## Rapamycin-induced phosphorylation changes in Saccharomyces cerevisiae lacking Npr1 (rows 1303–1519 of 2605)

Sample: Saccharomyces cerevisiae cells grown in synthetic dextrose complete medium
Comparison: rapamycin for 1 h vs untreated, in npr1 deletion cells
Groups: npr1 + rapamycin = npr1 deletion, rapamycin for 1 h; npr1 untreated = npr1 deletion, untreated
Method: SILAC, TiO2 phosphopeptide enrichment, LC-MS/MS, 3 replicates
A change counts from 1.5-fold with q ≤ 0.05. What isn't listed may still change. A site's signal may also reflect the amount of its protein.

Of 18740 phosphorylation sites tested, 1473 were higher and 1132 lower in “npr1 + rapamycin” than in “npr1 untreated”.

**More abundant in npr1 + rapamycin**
VNX1 S110 (Low affinity vacuolar monovalent cation/H(+) antiporter) [P42839]  2x, 3/3 agree
ARG82 S97 (Inositol polyphosphate multikinase) [P07250]  2x, 3/3 agree
BUL1 T111 (Ubiquitin ligase-binding protein BUL1) [P48524]  2x, 3/3 agree
SOL4 S181 (6-phosphogluconolactonase 4) [P53315]  2x, 2/2 agree
CAR1 T77 (Arginase) [P00812]  2x, 3/3 agree
GDB1 T1265 (Glycogen debranching enzyme) [Q06625]  2x, 2/2 agree
YLR149C S483 (Uncharacterized protein YLR149C) [Q99296]  2x, 2/2 agree
ATG3 S111 (Autophagy-related protein 3) [P40344]  2x, 2/2 agree
UBX7 S395 (UBX domain-containing protein 7) [P38349]  2x, 2/2 agree
LRG1 S15 (Rho-GTPase-activating protein LRG1) [P35688]  2x, 3/3 agree
SEC27 S846 (Coatomer subunit beta') [P41811]  2x, 2/2 agree
HAL5 T317 (Serine/threonine-protein kinase HAL5) [P38970]  2x, 3/3 agree
HOB2 S2429 (Protein YPR117W) [Q06116]  2x, 3/3 agree
SDP1 S6 (Dual-specificity protein phosphatase SDP1) [P40479]  2x, 3/3 agree
SRO9 T69 (RNA-binding protein SRO9) [P25567]  2x, 3/3 agree
NET1 S734 (Nucleolar protein NET1) [P47035]  2x, 3/3 agree
BOI1 T919 (BEM1-interacting protein 1) [P38041]  2x, 2/2 agree
GIP3 S269 (GLC7-interacting protein 3) [Q03016]  2x, 2/2 agree
HER1 T215 (HMG2-induced ER-remodeling protein 1) [Q12276]  2x, 3/3 agree
CCC1 T32 (Protein CCC1) [P47818]  2x, 3/3 agree
CHS5 T373 (Chitin biosynthesis protein CHS5) [Q12114]  2x, 3/3 agree
WHI4 S25 (Protein WHI4) [Q07655]  2x, 3/3 agree
PAN1 T1072 (Actin cytoskeleton-regulatory complex protein PAN1) [P32521]  2x, 3/3 agree
TSL1 S161 (Trehalose synthase complex regulatory subunit TSL1) [P38427]  2x, 3/3 agree
PAT1 S9 (Deadenylation-dependent mRNA-decapping factor PAT1) [P25644]  2x, 3/3 agree
QDR2 S40 (Quinidine resistance protein 2) [P40474]  2x, 3/3 agree
DCP2 S743 (m7GpppN-mRNA hydrolase) [P53550]  2x, 3/3 agree
GAL11 S789 (Mediator of RNA polymerase II transcription subunit 15) [P19659]  2x, 3/3 agree
SNA4 T116 (Protein SNA4) [Q07549]  2x, 3/3 agree
QDR3 S72 (Quinidine resistance protein 3) [P38227]  2x, 2/2 agree
URC2 S219 (Uracil catabolism protein 2) [Q04411]  2x, 3/3 agree
DCS2 S8 (Inactive diphosphatase DCS2) [Q12123]  2x, 3/3 agree
LEU1 S503 (3-isopropylmalate dehydratase) [P07264]  2x, 3/3 agree
YNL040W S212 (Putative alanyl-tRNA editing protein alaX) [P53960]  2x, 2/2 agree
ARP5 S7 (Actin-related protein 5) [P53946]  2x, 3/3 agree
RPA14 S121 (DNA-directed RNA polymerase I subunit RPA14) [P50106]  2x, 3/3 agree
PIG2 S304 (GSY2-interacting protein PIG2) [P40187]  2x, 3/3 agree
CYR1 T389 (Adenylate cyclase) [P08678]  2x, 3/3 agree
YIL077C S230 (PUP1 protein homolog) [P40508]  2x, 2/2 agree
DNF3 S677 (Probable phospholipid-transporting ATPase DNF3) [Q12674]  2x, 2/2 agree
YLR257W S270 (Uncharacterized protein YLR257W) [Q06146]  2x, 3/3 agree
VPS5 S32 (Vacuolar protein sorting-associated protein 5) [Q92331]  2x, 3/3 agree
BUL1 S70 (Ubiquitin ligase-binding protein BUL1) [P48524]  2x, 3/3 agree
MIG1 S3 (Regulatory protein MIG1) [P27705]  2x, 3/3 agree
CTF18 T715 (Chromosome transmission fidelity protein 18) [P49956]  2x, 2/2 agree
CAR1 T76 (Arginase) [P00812]  2x, 3/3 agree
DNF2 T1545 (Phospholipid-transporting ATPase DNF2) [Q12675]  2x, 3/3 agree
CAR1 S80 (Arginase) [P00812]  2x, 3/3 agree
YLR257W S252 (Uncharacterized protein YLR257W) [Q06146]  2x, 3/3 agree
HXK1 S262 (Hexokinase-1) [P04806]  2x, 3/3 agree
AIM21 S36 (Altered inheritance of mitochondria protein 21) [P40563]  2x, 3/3 agree
YJL055W T115 (LOG family protein YJL055W) [P47044]  2x, 3/3 agree
GLN1 S287 (Glutamine synthetase) [P32288]  2x, 3/3 agree
SRP101 S235 (Signal recognition particle receptor subunit alpha homolog) [P32916]  2x, 3/3 agree
YJL163C S61 (Uncharacterized membrane protein YJL163C) [P46996]  2x, 3/3 agree
PTK2 S91 (Serine/threonine-protein kinase PTK2/STK2) [P47116]  2x, 2/2 agree
SPN1 T15 (Transcription factor SPN1) [Q06505]  2x, 3/3 agree
SIZ1 S811 (E3 SUMO-protein ligase SIZ1) [Q04195]  2x, 3/3 agree
CST6 T92 (ATF/CREB activator 2) [P40535]  2x, 2/2 agree
TEA1 T230 (TY1 enhancer activator) [P47988]  2x, 3/3 agree
TOP2 T3 (DNA topoisomerase 2) [P06786]  2x, 3/3 agree
RPH1 S440 (DNA damage-responsive transcriptional repressor RPH1) [P39956]  2x, 2/2 agree
ALY2 S9 (Arrestin-related trafficking adapter 3) [P47029]  2x, 3/3 agree
NOT5 S258 (General negative regulator of transcription subunit 5) [Q12514]  2x, 3/3 agree
MSI1 S13 (Histone-binding protein MSI1) [P13712]  2x, 2/2 agree
RGA1 S776 (Rho-type GTPase-activating protein 1) [P39083]  2x, 3/3 agree
XRN1 S1505 (5'-3' exoribonuclease 1) [P22147]  2x, 3/3 agree
BNS1 S97 (Protein BNS1) [P50084]  2x, 3/3 agree
SIS2 S69 (Phosphopantothenoylcysteine decarboxylase subunit SIS2) [P36024]  2x, 3/3 agree
NTH1 S66 (Cytosolic neutral trehalase) [P32356]  2x, 3/3 agree
TOM70 T228 (Mitochondrial import receptor subunit TOM70) [P07213]  2x, 2/2 agree
TDA1 T538 (Serine/threonine-protein kinase TDA1) [Q03533]  1.9x, 3/3 agree
OSH2 T488 (Oxysterol-binding protein homolog 2) [Q12451]  1.9x, 3/3 agree
AIM3 S919 (Altered inheritance of mitochondria protein 3) [P38266]  1.9x, 3/3 agree
DOT6 T623 (Transcriptional regulatory protein DOT6) [P40059]  1.9x, 3/3 agree
TPO4 S39 (Polyamine transporter 4) [Q12256]  1.9x, 3/3 agree
PFK2 S167 (ATP-dependent 6-phosphofructokinase subunit beta) [P16862]  1.9x, 3/3 agree
MON1 S62 (Vacuolar fusion protein MON1) [P53129]  1.9x, 3/3 agree
BUD9 S244 (Bud site selection protein 9) [P53226]  1.9x, 2/2 agree
NCL1 S424 (Multisite-specific tRNA:(cytosine-C(5))-methyltransferase) [P38205]  1.9x, 3/3 agree
NOT5 T303 (General negative regulator of transcription subunit 5) [Q12514]  1.9x, 2/2 agree
NTE1 S601 (Lysophospholipase NTE1) [Q04958]  1.9x, 3/3 agree
UBR2 T1213 (E3 ubiquitin-protein ligase UBR2) [Q07963]  1.9x, 2/2 agree
SIP1 S200 (SNF1 protein kinase subunit beta-1) [P32578]  1.9x, 3/3 agree
ROG3 S151 (Protein ROG3) [P43602]  1.9x, 3/3 agree
MPH1 S819 (ATP-dependent DNA helicase MPH1) [P40562]  1.9x, 3/3 agree
TDA1 T504 (Serine/threonine-protein kinase TDA1) [Q03533]  1.9x, 3/3 agree
YGR250C S503 (Uncharacterized RNA-binding protein YGR250C) [P53316]  1.9x, 2/2 agree
MYO1 S1175 (Myosin-1) [P08964]  1.9x, 2/2 agree
HPC2 S265 (Histone promoter control protein 2) [Q01448]  1.9x, 3/3 agree
SWC3 S265 (SWR1-complex protein 3) [P31376]  1.9x, 3/3 agree
VPS20 S147 (Vacuolar protein sorting-associated protein 20) [Q04272]  1.9x, 2/2 agree
GRR1 S70 (SCF E3 ubiquitin ligase complex F-box protein GRR1) [P24814]  1.9x, 2/2 agree
FPK1 S879 (Flippase kinase 1) [P53739]  1.9x, 3/3 agree
DOA4 S414 (Ubiquitin carboxyl-terminal hydrolase 4) [P32571]  1.9x, 3/3 agree
EDC1 S117 (Enhancer of mRNA-decapping protein 1) [P53080]  1.9x, 3/3 agree
ORM2 S9 (Protein ORM2) [Q06144]  1.9x, 3/3 agree
TPS3 S148 (Trehalose synthase complex regulatory subunit TPS3) [P38426]  1.9x, 3/3 agree
TPS2 S9 (Trehalose-phosphatase) [P31688]  1.9x, 3/3 agree
TPO4 S40 (Polyamine transporter 4) [Q12256]  1.9x, 2/2 agree
YLR177W S34 (Uncharacterized protein YLR177W) [Q06251]  1.9x, 3/3 agree
KKQ8 S66 (Probable serine/threonine-protein kinase KKQ8) [P36004]  1.9x, 2/2 agree
HAS1 T15 (ATP-dependent RNA helicase HAS1) [Q03532]  1.9x, 3/3 agree
TAX4 S56 (Protein TAX4) [P47030]  1.9x, 2/2 agree
PAL1 S149 (Protein PAL1) [Q05518]  1.9x, 3/3 agree
LRS4 T120 (Monopolin complex subunit LRS4) [Q04087]  1.9x, 3/3 agree
YLR177W T235 (Uncharacterized protein YLR177W) [Q06251]  1.9x, 3/3 agree
YHR097C S203 (Uncharacterized protein YHR097C) [P38809]  1.9x, 3/3 agree
ACO1 S239 (Aconitate hydratase, mitochondrial) [P19414]  1.9x, 2/2 agree

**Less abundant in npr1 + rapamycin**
TIM13 S4 (Mitochondrial import inner membrane translocase subunit TIM13) [P53299]  1.8x, 2/2 agree
YOL036W T101 (Uncharacterized protein YOL036W) [Q08206]  1.8x, 2/2 agree
ASH1 S442 (Transcriptional regulatory protein ASH1) [P34233]  1.8x, 2/2 agree
PFA3 S322 (Palmitoyltransferase PFA3) [P42836]  1.8x, 2/2 agree
STM1 S45 (Suppressor protein STM1) [P39015]  1.8x, 2/2 agree
PMD1 S1071 (Negative regulator of sporulation PMD1) [P32634]  1.8x, 2/2 agree
PEX21 S244 (Peroxisomal protein PEX21) [P50091]  1.8x, 3/3 agree
HSL1 S18 (Probable serine/threonine-protein kinase HSL1) [P34244]  1.8x, 2/2 agree
SAK1 S652 (SNF1-activating kinase 1) [P38990]  1.8x, 3/3 agree
UME6 S141 (Transcriptional regulatory protein UME6) [P39001]  1.8x, 3/3 agree
HLR1 S375 (Protein HLR1) [Q04429]  1.8x, 2/2 agree
STE3 S445 (Pheromone a factor receptor) [P06783]  1.8x, 3/3 agree
SKG6 S473 (Protein SKG6) [P32900]  1.8x, 2/2 agree
EAP1 S281 (Protein EAP1) [P36041]  1.8x, 3/3 agree
HCR1 T223 (Eukaryotic translation initiation factor 3 subunit J) [Q05775]  1.8x, 3/3 agree
CDC123 S356 (Translation initiation factor eIF2 assembly protein) [Q05791]  1.8x, 3/3 agree
BDP1 S164 (Transcription factor TFIIIB component B'') [P46678]  1.8x, 3/3 agree
SAK1 S681 (SNF1-activating kinase 1) [P38990]  1.8x, 3/3 agree
SER1 S2 (Phosphoserine aminotransferase) [P33330]  1.8x, 3/3 agree
ASK10 S969 (Activator of SKN7 protein 10) [P48361]  1.8x, 3/3 agree
SCH9 S290 (Serine/threonine-protein kinase SCH9) [P11792]  1.8x, 3/3 agree
YOL036W S596 (Uncharacterized protein YOL036W) [Q08206]  1.8x, 3/3 agree
NHA1 S768 (Na(+)/H(+) antiporter) [Q99271]  1.8x, 3/3 agree
FAS2 S627 (Fatty acid synthase subunit alpha) [P19097]  1.8x, 3/3 agree
PMD1 S1502 (Negative regulator of sporulation PMD1) [P32634]  1.8x, 3/3 agree
PEX30 S424 (Peroxisomal membrane protein PEX30) [Q06169]  1.8x, 3/3 agree
LTV1 S460 (Protein LTV1) [P34078]  1.8x, 3/3 agree
NPA3 S313 (GPN-loop GTPase 1) [P47122]  1.8x, 3/3 agree
YOL036W S371 (Uncharacterized protein YOL036W) [Q08206]  1.8x, 3/3 agree
TUP1 T245 (General transcriptional corepressor TUP1) [P16649]  1.8x, 2/2 agree
SLU7 S230 (Pre-mRNA-splicing factor SLU7) [Q02775]  1.8x, 3/3 agree
NOT3 S303 (General negative regulator of transcription subunit 3) [P06102]  1.8x, 3/3 agree
BCK1 S918 (Serine/threonine-protein kinase BCK1/SLK1/SSP31) [Q01389]  1.8x, 3/3 agree
TRM10 S283 (tRNA (guanine(9)-N1)-methyltransferase) [Q12400]  1.8x, 3/3 agree
SBE22 S305 (Protein SBE22) [P38814]  1.8x, 3/3 agree
UTP5 T384 (U3 small nucleolar RNA-associated protein 5) [Q04177]  1.8x, 2/2 agree
SKG6 S453 (Protein SKG6) [P32900]  1.8x, 3/3 agree
TRS120 T371 (Trafficking protein particle complex II-specific subunit 120) [Q04183]  1.8x, 2/2 agree
HLR1 S94 (Protein HLR1) [Q04429]  1.8x, 3/3 agree
CAJ1 S266 (Protein CAJ1) [P39101]  1.8x, 2/2 agree
FUN30 S27 (ATP-dependent helicase FUN30) [P31380]  1.8x, 3/3 agree
RRP9 S76 (Ribosomal RNA-processing protein 9) [Q06506]  1.8x, 2/2 agree
TRK1 S412 (High-affinity potassium transport protein) [P12685]  1.8x, 2/2 agree
BOI2 S647 (BEM1-interacting protein 2) [P39969]  1.8x, 2/2 agree
APL5 S703 (AP-3 complex subunit delta) [Q08951]  1.8x, 3/3 agree
LRE1 S356 (Laminarase-resistance protein LRE1) [P25579]  1.8x, 2/2 agree
LDO45 S14 (Lipid droplet organization protein LDO45) [P40218]  1.8x, 2/2 agree
PTP3 S445 (Tyrosine-protein phosphatase 3) [P40048]  1.8x, 3/3 agree
KSP1 T501 (Serine/threonine-protein kinase KSP1) [P38691]  1.8x, 2/2 agree
YAP1 S372 (AP-1-like transcription factor YAP1) [P19880]  1.8x, 3/3 agree
VID27 S358 (Vacuolar import and degradation protein 27) [P40157]  1.8x, 3/3 agree
STB3 S378 (Protein STB3) [Q12427]  1.7x, 3/3 agree
FOL1 S286 (Folic acid synthesis protein FOL1) [P53848]  1.7x, 3/3 agree
GCD1 S300 (Translation initiation factor eIF2B subunit gamma) [P09032]  1.7x, 2/2 agree
CLB5 S70 (S-phase entry cyclin-5) [P30283]  1.7x, 2/2 agree
TRF5 S9 (Poly(A) RNA polymerase protein 1) [P48561]  1.7x, 3/3 agree
SFG1 S169 (Superficial pseudohyphal growth protein 1) [Q12507]  1.7x, 2/2 agree
ALY2 S890 (Arrestin-related trafficking adapter 3) [P47029]  1.7x, 2/2 agree
YNL234W S70 (Uncharacterized globin-like protein YNL234W) [P53857]  1.7x, 3/3 agree
WHI4 S2 (Protein WHI4) [Q07655]  1.7x, 2/2 agree
YOL036W S314 (Uncharacterized protein YOL036W) [Q08206]  1.7x, 2/2 agree
PKH3 S684 (Serine/threonine-protein kinase PKH3) [Q03306]  1.7x, 3/3 agree
SCP160 S60 (Protein SCP160) [P06105]  1.7x, 2/2 agree
HAP1 S1077 (Heme-responsive zinc finger transcription factor HAP1) [P0CE41]  1.7x, 3/3 agree
SGT2 S294 (Small glutamine-rich tetratricopeptide repeat-containing protein 2) [Q12118]  1.7x, 2/2 agree
SFP1 S181 (Transcription factor SFP1) [P32432]  1.7x, 2/2 agree
MXR1 S63 (Peptide methionine sulfoxide reductase) [P40029]  1.7x, 2/2 agree
YDR239C S35 (Uncharacterized protein YDR239C) [Q03780]  1.7x, 2/2 agree
FUI1 S42 (Uridine permease) [P38196]  1.7x, 2/2 agree
FMP42 S249 (Protein FMP42) [Q04991]  1.7x, 3/3 agree
BCK2 S713 (Protein BCK2) [P33306]  1.7x, 3/3 agree
AIR1 S37 (Protein AIR1) [P40507]  1.7x, 2/2 agree
ZAP1 S9 (Zinc-responsive transcriptional regulator ZAP1) [P47043]  1.7x, 3/3 agree
RPA43 T25 (DNA-directed RNA polymerase I subunit RPA43) [P46669]  1.7x, 2/2 agree
MSN4 S91 (Zinc finger protein MSN4) [P33749]  1.7x, 3/3 agree
AQR1 T51 (Probable transporter AQR1) [P53943]  1.7x, 2/2 agree
BAP2 S4 (Leu/Val/Ile amino-acid permease) [P38084]  1.7x, 3/3 agree
RTT107 S540 (Regulator of Ty1 transposition protein 107) [P38850]  1.7x, 3/3 agree
PLM2 T284 (Protein PLM2) [Q04383]  1.7x, 3/3 agree
FAR1 S98 (Cyclin-dependent kinase inhibitor FAR1) [P21268]  1.7x, 2/2 agree
PNO1 S22 (Pre-rRNA-processing protein PNO1) [Q99216]  1.7x, 2/2 agree
KSP1 S787 (Serine/threonine-protein kinase KSP1) [P38691]  1.7x, 2/2 agree
HMG1 S542 (3-hydroxy-3-methylglutaryl-coenzyme A reductase 1) [P12683]  1.7x, 2/2 agree
MOB1 S34 (DBF2 kinase activator protein MOB1) [P40484]  1.7x, 3/3 agree
OSH3 S111 (Oxysterol-binding protein homolog 3) [P38713]  1.7x, 2/2 agree
HSL1 S57 (Probable serine/threonine-protein kinase HSL1) [P34244]  1.7x, 3/3 agree
AQR1 T28 (Probable transporter AQR1) [P53943]  1.7x, 3/3 agree
MSS4 S238 (Phosphatidylinositol 4-phosphate 5-kinase MSS4) [P38994]  1.7x, 3/3 agree
RTG3 S279 (Retrograde regulation protein 3) [P38165]  1.7x, 3/3 agree
UBP10 S260 (Ubiquitin carboxyl-terminal hydrolase 10) [P53874]  1.7x, 3/3 agree
SLD2 S3 (DNA replication regulator SLD2) [P34252]  1.7x, 2/2 agree
MCM7 T820 (DNA replication licensing factor MCM7) [P38132]  1.7x, 3/3 agree
SGF29 S139 (SAGA complex subunit SGF29) [P25554]  1.7x, 2/2 agree
MSB1 S586 (Morphogenesis-related protein MSB1) [P21339]  1.7x, 2/2 agree
HXT3 S25 (Low-affinity glucose transporter HXT3) [P32466]  1.7x, 2/2 agree
MSN4 S364 (Zinc finger protein MSN4) [P33749]  1.7x, 3/3 agree
SEC16 S678 (COPII coat assembly protein SEC16) [P48415]  1.7x, 3/3 agree
YGR126W T185 (Uncharacterized protein YGR126W) [P53274]  1.7x, 2/2 agree
RIF1 S162 (Telomere length regulator protein RIF1) [P29539]  1.7x, 2/2 agree
UBR2 S1222 (E3 ubiquitin-protein ligase UBR2) [Q07963]  1.7x, 3/3 agree
RNH70 S27 (RNA exonuclease 1) [P53331]  1.7x, 3/3 agree
GLN3 S285 (Nitrogen regulatory protein GLN3) [P18494]  1.7x, 2/2 agree
SIR4 T7 (Regulatory protein SIR4) [P11978]  1.7x, 3/3 agree
UTP14 S35 (U3 small nucleolar RNA-associated protein 14) [Q04500]  1.7x, 3/3 agree
MET1 S282 (Uroporphyrinogen-III C-methyltransferase) [P36150]  1.7x, 3/3 agree
MYO5 S1027 (Myosin-5) [Q04439]  1.7x, 3/3 agree
NPR3 S475 (Nitrogen permease regulator 3) [P38742]  1.7x, 3/3 agree
VTC3 S592 (Vacuolar transporter chaperone 3 complex subunit 3) [Q02725]  1.7x, 3/3 agree